HECW1 (E3 ubiquitin-protein ligase HECW1) in Homo sapiens

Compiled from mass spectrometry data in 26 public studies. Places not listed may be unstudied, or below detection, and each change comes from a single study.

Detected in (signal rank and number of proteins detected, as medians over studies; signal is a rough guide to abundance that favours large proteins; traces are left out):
prefrontal cortex — rank 1800 of 8500 (1 study)
white matter — rank 2400 of 6900 (1 study)
heart left ventricle — rank 1900 of 4000 (2 studies, 1300 to 2500)
temporal cortex — rank 2500 of 5300 (1 study)
kidney tubules — rank 2800 of 5000 (1 study)
entorhinal cortex — rank 3300 of 4800 (1 study)
cortical organoids — rank 3800 of 6100 (1 study)
induced neurons — rank 4400 of 7600 (3 studies, 4000 to 4400)
hippocampus — rank 3700 of 5300 (1 study)
U1 cells (Homo sapiens with Human immunodeficiency virus 1) — rank 4400 of 6400 (1 study)
kidney tubulointerstitium — rank 4700 of 6800 (1 study)
cerebral organoids — rank 5300 of 7800 (1 study)

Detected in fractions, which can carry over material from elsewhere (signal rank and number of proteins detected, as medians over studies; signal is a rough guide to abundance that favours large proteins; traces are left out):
angular gyrus, sarkosyl-insoluble fraction — rank 790 of 7500 (1 study)
fetal cortex cerebroids, cellular CHAPS-soluble fraction — rank 670 of 2700 (1 study)

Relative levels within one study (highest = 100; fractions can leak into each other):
COG-LL-319h cells 100, COG-LL-402h cells 95, RCH-ACV cells 86, SUP-B15 cells 85, down to PEER cells 9

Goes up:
covalent PIN1 inhibitor CL41 vs DMSO [cultured human cells]: 3.3× (n=2)
covalent PIN1 inhibitor CL71 vs DMSO [cultured human cells]: 3.2× (n=2)
covalent PIN1 inhibitor CL74 vs DMSO [cultured human cells]: 2.2× (n=2)
embryoid body differentiation vs undifferentiated stem cells [embryoid bodies differentiated from human HS980 embryonic stem cells vs human HS980 embryonic stem cells]: 1.5× (n=3)
MG132 (from 2 h after infection) vs no MG132, in vaccinia virus infection at 12 h [human HFFF-TERT fibroblasts]: 1.4× (n=3)
day 10 vs day 0 of neuronal differentiation [H9 human embryonic stem cells differentiating into induced neurons by NGN2 induction]: 1.4× (n=2)
day 12 vs day 0 of neuronal differentiation [H9 human embryonic stem cells differentiating into induced neurons by NGN2 induction]: 1.5× (n=2)

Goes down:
embryoid bodies vs iPSCs [embryoid bodies differentiated from human hi12 iPSCs vs human hi12 induced pluripotent stem cells]: 2.2× (n=3)
Ngn2-induced neurons (18 days) vs hiPSCs [human hiPSC-derived Ngn2-induced neurons vs human hiPSCs]: 5.5× (n=2)
day 1 vs day 0 of neuronal differentiation [H9 human embryonic stem cells differentiating into induced neurons by NGN2 induction]: 1.7× (n=2)
day 2 vs day 0 of neuronal differentiation [H9 human embryonic stem cells differentiating into induced neurons by NGN2 induction]: 1.6× (n=2)
day 4 vs day 0 of neuronal differentiation [H9 human embryonic stem cells differentiating into induced neurons by NGN2 induction]: 1.7× (n=2)
day 60 vs day 5 of maturation, wild type [human iPSC-derived cardiomyocytes]: 4.4× (n=3)

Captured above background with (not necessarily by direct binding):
p62 pull-down vs IgG control, untreated cells [anti-p62 immunoprecipitates from human A549 cells vs IgG control immunoprecipitates from human A549 cells]: quantified only in p62 IP untreated (n=4)
RPN1-biotin pull-down vs untagged wild-type control, not cross-linked [streptavidin pull-downs from human HCT116 cells]: 2.3× (n=2)

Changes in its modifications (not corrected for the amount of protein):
S1075 phosphorylation (Q76N89): 8 days vs 0 min of differentiation [human pluripotent stem cells differentiating into cerebral organoids]: 1.7× higher (n=4)
S68 phosphorylation (Q76N89): MRTX1257 (24 h) vs DMSO [human MIA PaCa-2 pancreatic cancer cells]: 1.5× higher (n=4)
S68 phosphorylation (Q76N89): 4 days vs 0 min of differentiation [human pluripotent stem cells differentiating into cerebral organoids]: 1.4× lower (n=4)
S874 phosphorylation (Q76N89): Salmonella infection (30 min) vs uninfected [human HCT116 cells]: 1.5× higher (n=3)